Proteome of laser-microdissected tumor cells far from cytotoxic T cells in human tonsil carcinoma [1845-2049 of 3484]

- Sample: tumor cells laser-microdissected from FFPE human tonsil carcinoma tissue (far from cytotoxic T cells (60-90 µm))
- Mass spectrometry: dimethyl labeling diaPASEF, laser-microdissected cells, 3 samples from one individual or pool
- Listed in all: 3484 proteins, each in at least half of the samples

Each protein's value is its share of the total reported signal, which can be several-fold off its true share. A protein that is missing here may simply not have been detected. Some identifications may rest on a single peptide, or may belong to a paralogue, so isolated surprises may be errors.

Zinc finger protein 638 (ZNF638) [Q14966]: 0.011%; Mitochondrial fission factor (MFF) [Q9GZY8]: 0.011%, detected in 2 of 3; Tight junction protein 2 (TJP2) [Q9UDY2]: 0.011%; Mitochondrial-processing peptidase subunit beta (PMPCB) [O75439]: 0.011%; Omega-amidase NIT2 (NIT2) [Q9NQR4]: 0.011%; Cytoplasmic dynein 1 light intermediate chain 1 (DYNC1LI1) [Q9Y6G9]: 0.011%; Cyclin-dependent kinase 5 (CDK5) [Q00535]: 0.011%; Peptidyl-prolyl cis-trans isomerase NIMA-interacting 1 (PIN1) [Q13526]: 0.011%; Interferon-induced protein with tetratricopeptide repeats 3 (IFIT3) [O14879]: 0.011%; Gamma-glutamyl hydrolase (GGH) [Q92820]: 0.011%; DNA-directed RNA polymerase III subunit RPC4 (POLR3D) [P05423]: 0.011%; Immunoglobulin lambda variable 1-51 (IGLV1-51) [P01701]: 0.011%; Ubiquilin-2 (UBQLN2) [Q9UHD9]: 0.011%; Cytochrome c (CYCS) [P99999]: 0.011%; Peptidyl-prolyl cis-trans isomerase-like 4 (PPIL4) [Q8WUA2]: 0.011%; Methanethiol oxidase (SELENBP1) [Q13228]: 0.011%; Nuclear factor NF-kappa-B p100 subunit (NFKB2) [Q00653]: 0.011%; COMM domain-containing protein 3 (COMMD3) [Q9UBI1]: 0.011%, detected in 2 of 3; PDZ and LIM domain protein 3 (PDLIM3) [Q53GG5]: 0.011%; DNA dC->dU-editing enzyme APOBEC-3B (APOBEC3B) [Q9UH17]: 0.011%; Ribosomal RNA small subunit methyltransferase NEP1 (EMG1) [Q92979]: 0.011%; Tricarboxylate transport protein, mitochondrial (SLC25A1) [P53007]: 0.011%; U8 snoRNA-decapping enzyme (NUDT16) [Q96DE0]: 0.011%; Exosome RNA helicase MTR4 (MTREX) [P42285]: 0.011%.
DnaJ homolog subfamily C member 13 (DNAJC13) [O75165]: 0.011%; Dipeptidyl peptidase 3 (DPP3) [Q9NY33]: 0.011%; Coiled-coil domain-containing protein 50 (CCDC50) [Q8IVM0]: 0.011%; Haloacid dehalogenase-like hydrolase domain-containing protein 2 (HDHD2) [Q9H0R4]: 0.011%; Beta-arrestin-1 (ARRB1) [P49407]: 0.011%; Marginal zone B- and B1-cell-specific protein (MZB1) [Q8WU39]: 0.011%; Coronin-7 (CORO7) [P57737]: 0.011%; Complement C5 (C5) [P01031]: 0.011%; Pigment epithelium-derived factor (SERPINF1) [P36955]: 0.011%; Isopentenyl-diphosphate Delta-isomerase 1 (IDI1) [Q13907]: 0.011%; Deoxynucleoside triphosphate triphosphohydrolase SAMHD1 (SAMHD1) [Q9Y3Z3]: 0.011%; Cytochrome P450 4F11 (CYP4F11) [Q9HBI6]: 0.011%; 4'-phosphopantetheine phosphatase (PANK4) [Q9NVE7]: 0.011%; Leucine-rich repeat protein SHOC-2 (SHOC2) [Q9UQ13]: 0.011%; CD151 antigen (CD151) [P48509]: 0.011%; Protein SON (SON) [P18583]: 0.011%; Signal transducer and activator of transcription 5A (STAT5A) [P42229]: 0.011%; Plexin-B2 (PLXNB2) [O15031]: 0.011%; KIF-binding protein (KIFBP) [Q96EK5]: 0.011%; UPF0598 protein C8orf82 (C8orf82) [Q6P1X6]: 0.011%; Cap-specific mRNA (nucleoside-2'-O-)-methyltransferase 1 (CMTR1) [Q8N1G2]: 0.011%; Tubulin alpha chain-like 3 (TUBAL3) [A6NHL2]: 0.011%; Histone H1.1 (H1-1) [Q02539]: 0.011%; SH3 domain-binding glutamic acid-rich-like protein 2 (SH3BGRL2) [Q9UJC5]: 0.011%.
Proteasome adapter and scaffold protein ECM29 (ECPAS) [Q5VYK3]: 0.011%; Protein phosphatase 1 regulatory subunit 7 (PPP1R7) [Q15435]: 0.011%; Nucleolar protein 9 (NOP9) [Q86U38]: 0.011%; 28S rRNA (cytosine(4447)-C(5))-methyltransferase (NOP2) [P46087]: 0.011%; COP9 signalosome complex subunit 6 (COPS6) [Q7L5N1]: 0.011%; Tyrosine-protein kinase Lck (LCK) [P06239]: 0.011%; Calcium-transporting ATPase type 2C member 1 (ATP2C1) [P98194]: 0.011%; Small COPII coat GTPase SAR1B (SAR1B) [Q9Y6B6]: 0.011%; NAD-dependent protein deacylase sirtuin-5, mitochondrial (SIRT5) [Q9NXA8]: 0.011%; Serrate RNA effector molecule homolog (SRRT) [Q9BXP5]: 0.011%; Protein S100-A9 (S100A9) [P06702]: 0.011%; EH domain-containing protein 1 (EHD1) [Q9H4M9]: 0.011%; Chloride intracellular channel protein 4 (CLIC4) [Q9Y696]: 0.011%; Quinone oxidoreductase (CRYZ) [Q08257]: 0.011%; Ubiquinol-cytochrome c reductase complex assembly factor 1 (UQCC1) [Q9NVA1]: 0.011%; Inner nuclear membrane protein Man1 (LEMD3) [Q9Y2U8]: 0.011%; Ras-related protein Rab-1A (RAB1A) [P62820]: 0.011%; Large ribosomal subunit protein eL14 (RPL14) [P50914]: 0.011%; Cytochrome c oxidase subunit 7A2-like, mitochondrial (COX7A2L) [O14548]: 0.011%, detected in 2 of 3; E3 ubiquitin-protein ligase UHRF1 (UHRF1) [Q96T88]: 0.011%; Plasma membrane calcium-transporting ATPase 4 (ATP2B4) [P23634]: 0.011%; Acidic fibroblast growth factor intracellular-binding protein (FIBP) [O43427]: 0.011%; Lysine-specific demethylase 4A (KDM4A) [O75164]: 0.011%, detected in 2 of 3; ER membrane protein complex subunit 2 (EMC2) [Q15006]: 0.011%.
Isobutyryl-CoA dehydrogenase, mitochondrial (ACAD8) [Q9UKU7]: 0.011%; Gem-associated protein 4 (GEMIN4) [P57678]: 0.011%; PRKC apoptosis WT1 regulator protein (PAWR) [Q96IZ0]: 0.011%; Inverted formin-2 (INF2) [Q27J81]: 0.011%; Glutathione S-transferase 3, mitochondrial (MGST3) [O14880]: 0.011%; DNA repair protein RAD51 homolog 1 (RAD51) [Q06609]: 0.011%; Actin-related protein 2/3 complex subunit 1B (ARPC1B) [O15143]: 0.011%; Small glutamine-rich tetratricopeptide repeat-containing protein alpha (SGTA) [O43765]: 0.011%; Lipolysis-stimulated lipoprotein receptor (LSR) [Q86X29]: 0.011%; Plakophilin-2 (PKP2) [Q99959]: 0.011%; Multifunctional methyltransferase subunit TRM112-like protein (TRMT112) [Q9UI30]: 0.011%, detected in 2 of 3; Mitogen-activated protein kinase 3 (MAPK3) [P27361]: 0.011%; NudC domain-containing protein 2 (NUDCD2) [Q8WVJ2]: 0.011%; Golgi resident protein GCP60 (ACBD3) [Q9H3P7]: 0.011%; von Willebrand factor A domain-containing protein 1 (VWA1) [Q6PCB0]: 0.011%; Immunoglobulin superfamily member 8 (IGSF8) [Q969P0]: 0.011%; Kinesin-like protein KIF2A (KIF2A) [O00139]: 0.011%; Cohesin subunit SA-2 (STAG2) [Q8N3U4]: 0.011%; Cysteine--tRNA ligase, cytoplasmic (CARS1) [P49589]: 0.011%; AMMECR1-like protein (AMMECR1L/AMMECR1) [Q6DCA0]: 0.011%; Prolow-density lipoprotein receptor-related protein 1 (LRP1) [Q07954]: 0.011%; Coactosin-like protein (COTL1) [Q14019]: 0.011%; Epidermal growth factor receptor substrate 15 (EPS15) [P42566]: 0.011%; Ras-related protein Rab-5A (RAB5A) [P20339]: 0.011%.
Aminopeptidase B (RNPEP) [Q9H4A4]: 0.011%; Rab3 GTPase-activating protein non-catalytic subunit (RAB3GAP2) [Q9H2M9]: 0.011%; Fatty acid synthase (FASN) [P49327]: 0.011%; Protein VAC14 homolog (VAC14) [Q08AM6]: 0.011%, detected in 2 of 3; Targeting protein for Xklp2 (TPX2) [Q9ULW0]: 0.01%; PEST proteolytic signal-containing nuclear protein (PCNP) [Q8WW12]: 0.01%; ATP-dependent RNA helicase DDX1 (DDX1) [Q92499]: 0.01%; Myotubularin-related protein 5 (SBF1) [O95248]: 0.01%; Protein 4.1 (EPB41) [P11171]: 0.01%; Queuine tRNA-ribosyltransferase catalytic subunit 1 (QTRT1) [Q9BXR0]: 0.01%, detected in 2 of 3; Inosine-5'-monophosphate dehydrogenase 1 (IMPDH1) [P20839]: 0.01%; Gem-associated protein 5 (GEMIN5) [Q8TEQ6]: 0.01%; Protein dpy-30 homolog (DPY30) [Q9C005]: 0.01%; Eukaryotic translation initiation factor 3 subunit J (EIF3J) [O75822]: 0.01%; Negative elongation factor C/D (NELFCD) [Q8IXH7]: 0.01%; D-glutamate cyclase, mitochondrial (DGLUCY) [Q7Z3D6]: 0.01%; Signal transducer and activator of transcription 3 (STAT3) [P40763]: 0.01%; Arfaptin-1 (ARFIP1) [P53367]: 0.01%; Ras-related protein Rab-13 (RAB13) [P51153]: 0.01%; SLAIN motif-containing protein 2 (SLAIN2) [Q9P270]: 0.01%; Splicing factor 3B subunit 2 (SF3B2) [Q13435]: 0.01%; Dual adapter for phosphotyrosine and 3-phosphotyrosine and 3-phosphoinositide (DAPP1) [Q9UN19]: 0.01%; Polycomb protein EED (EED) [O75530]: 0.01%; Unconventional myosin-Ib (MYO1B) [O43795]: 0.01%.
Fatty acid CoA ligase Acsl3 (ACSL3) [O95573]: 0.01%; SERPINE1 mRNA-binding protein 1 (SERBP1) [Q8NC51]: 0.01%; 7SK snRNA methylphosphate capping enzyme (MEPCE) [Q7L2J0]: 0.01%; Elongator complex protein 3 (ELP3) [Q9H9T3]: 0.01%; ATP-dependent RNA helicase DDX54 (DDX54) [Q8TDD1]: 0.01%, detected in 2 of 3; UDP-glucose:glycoprotein glucosyltransferase 1 (UGGT1) [Q9NYU2]: 0.01%; Cohesin subunit SA-3 (STAG3) [Q9UJ98]: 0.01%; Large ribosomal subunit protein eL33 (RPL35A) [P18077]: 0.01%; Serine--tRNA ligase, cytoplasmic (SARS1) [P49591]: 0.01%; Transcription elongation regulator 1 (TCERG1) [O14776]: 0.01%; Rho guanine nucleotide exchange factor 16 (ARHGEF16) [Q5VV41]: 0.01%; 2-oxoisovalerate dehydrogenase subunit alpha, mitochondrial (BCKDHA) [P12694]: 0.01%, detected in 2 of 3; Oxidized purine nucleoside triphosphate hydrolase (NUDT1) [P36639]: 0.01%; Nicotinamide N-methyltransferase (NNMT) [P40261]: 0.01%, detected in 2 of 3; DnaJ homolog subfamily C member 10 (DNAJC10) [Q8IXB1]: 0.01%; SWI/SNF-related matrix-associated actin-dependent regulator of chromatin subfamily A member 2 (SMARCA2) [P51531]: 0.01%; Ubiquitin carboxyl-terminal hydrolase 10 (USP10) [Q14694]: 0.01%; Serine/threonine-protein kinase PAK 4 (PAK4) [O96013]: 0.01%; Signal transducer and activator of transcription 6 (STAT6) [P42226]: 0.01%; 1-phosphatidylinositol 4,5-bisphosphate phosphodiesterase gamma-2 (PLCG2) [P16885]: 0.01%; Rho guanine nucleotide exchange factor 1 (ARHGEF1) [Q92888]: 0.01%, detected in 2 of 3; BRO1 domain-containing protein BROX (BROX) [Q5VW32]: 0.01%; Inositol hexakisphosphate kinase 1 (IP6K1) [Q92551]: 0.01%, detected in 2 of 3; Receptor-type tyrosine-protein phosphatase eta (PTPRJ) [Q12913]: 0.01%, detected in 2 of 3.
Transcriptional activator protein Pur-alpha (PURA) [Q00577]: 0.01%; High mobility group protein B2 (HMGB2) [P26583]: 0.01%; Girdin (CCDC88A) [Q3V6T2]: 0.01%; Galectin-9 (LGALS9) [O00182]: 0.01%; FAS-associated factor 1 (FAF1) [Q9UNN5]: 0.01%; Structural maintenance of chromosomes protein 4 (SMC4) [Q9NTJ3]: 0.01%; Mitochondrial import receptor subunit TOM40 homolog (TOMM40) [O96008]: 0.01%; E3 ubiquitin-protein ligase UBR4 (UBR4) [Q5T4S7]: 0.01%; Ornithine aminotransferase, mitochondrial (OAT) [P04181]: 0.01%; Winged helix repair factor 1 (WHR1) [P49842]: 0.01%; Aspartyl/asparaginyl beta-hydroxylase (ASPH) [Q12797]: 0.01%; Charged multivesicular body protein 2a (CHMP2A) [O43633]: 0.01%; Utrophin (UTRN) [P46939]: 0.01%; REST corepressor 1 (RCOR1) [Q9UKL0]: 0.01%; E3 ubiquitin-protein ligase BRE1A (RNF20) [Q5VTR2]: 0.01%; ARF GTPase-activating protein GIT1 (GIT1) [Q9Y2X7]: 0.01%; NADPH:adrenodoxin oxidoreductase, mitochondrial (FDXR) [P22570]: 0.0099%; RAC-alpha serine/threonine-protein kinase (AKT1) [P31749]: 0.0099%; U5 small nuclear ribonucleoprotein 40 kDa protein (SNRNP40) [Q96DI7]: 0.0099%; Transmembrane 9 superfamily member 2 (TM9SF2) [Q99805]: 0.0099%; E3 ubiquitin-protein ligase RNF213 (RNF213) [Q63HN8]: 0.0099%; Phostensin (PPP1R18) [Q6NYC8]: 0.0099%; 2',5'-phosphodiesterase 12 (PDE12) [Q6L8Q7]: 0.0099%; Guanine nucleotide-binding protein-like 3 (GNL3) [Q9BVP2]: 0.0099%.
Collagen alpha-1(XIV) chain (COL14A1) [Q05707]: 0.0099%; Histone-lysine N-methyltransferase SETD1A (SETD1A) [O15047]: 0.0099%; Voltage-dependent calcium channel subunit alpha-2/delta-1 (CACNA2D1) [P54289]: 0.0099%; Shootin-1 (SHTN1) [A0MZ66]: 0.0099%; Cytochrome b-c1 complex subunit 1, mitochondrial (UQCRC1) [P31930]: 0.0098%; N-alpha-acetyltransferase 50 (NAA50) [Q9GZZ1]: 0.0098%; Serine/threonine-protein kinase MRCK beta (CDC42BPB) [Q9Y5S2]: 0.0098%; Syndecan-1 (SDC1) [P18827]: 0.0098%; Protein transport protein Sec24D (SEC24D) [O94855]: 0.0098%, detected in 2 of 3; E3 ubiquitin-protein ligase BRE1B (RNF40) [O75150]: 0.0098%; Programmed cell death protein 5 (PDCD5) [O14737]: 0.0098%; Ras-related protein Rab-12 (RAB12) [Q6IQ22]: 0.0098%; Dynactin subunit 1 (DCTN1) [Q14203]: 0.0098%; Serine/threonine-protein kinase 25 (STK25) [O00506]: 0.0098%, detected in 2 of 3; KH domain-containing RNA-binding protein QKI (QKI) [Q96PU8]: 0.0098%; Small ribosomal subunit protein mS34 (MRPS34) [P82930]: 0.0098%; Acetyl-CoA acetyltransferase, cytosolic (ACAT2) [Q9BWD1]: 0.0098%; Palladin (PALLD) [Q8WX93]: 0.0098%; Chromodomain-helicase-DNA-binding protein 2 (CHD2) [O14647]: 0.0098%; Deoxyribonuclease TATDN1 (TATDN1) [Q6P1N9]: 0.0098%; Nuclear valosin-containing protein-like (NVL) [O15381]: 0.0098%; Electrogenic aspartate/glutamate antiporter SLC25A13, mitochondrial (SLC25A13) [Q9UJS0]: 0.0097%; Small ribosomal subunit protein uS12 (RPS23) [P62266]: 0.0097%; Metabotropic glutamate receptor 1 (GRM1) [Q13255]: 0.0097%.
Negative elongation factor E (NELFE) [P18615]: 0.0097%, detected in 2 of 3; tRNA (guanine(10)-N(2))-methyltransferase TRMT11 (TRMT11) [Q7Z4G4]: 0.0097%; Laminin subunit gamma-2 (LAMC2) [Q13753]: 0.0097%; Disintegrin and metalloproteinase domain-containing protein 10 (ADAM10) [O14672]: 0.0097%; Prefoldin subunit 6 (PFDN6) [O15212]: 0.0097%; NADH dehydrogenase [ubiquinone] 1 alpha subcomplex assembly factor 3 (NDUFAF3) [Q9BU61]: 0.0096%; GPI-anchor transamidase component PIGT (PIGT) [Q969N2]: 0.0096%; Xaa-Pro aminopeptidase 1 (XPNPEP1) [Q9NQW7]: 0.0096%; Exocyst complex component 4 (EXOC4) [Q96A65]: 0.0096%; Pre-mRNA-splicing factor ATP-dependent RNA helicase PRP16 (DHX38) [Q92620]: 0.0096%; Immunoglobulin-binding protein 1 (IGBP1) [P78318]: 0.0096%; Bromodomain adjacent to zinc finger domain protein 1A (BAZ1A) [Q9NRL2]: 0.0096%; Transmembrane emp24 domain-containing protein 5 (TMED5) [Q9Y3A6]: 0.0096%.